## Cricetulus griseus H671_5g14835 – Peroxiredoxin

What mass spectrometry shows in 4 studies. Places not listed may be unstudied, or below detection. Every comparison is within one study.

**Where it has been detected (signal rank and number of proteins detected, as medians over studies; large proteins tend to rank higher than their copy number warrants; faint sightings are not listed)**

- V79 cells  rank 320 of 2200 (1 study)
- CHO-K1 cells  rank 300 of 820 (2 studies, 250 to 350)
- CHO cells  rank 610 of 1100 (1 study)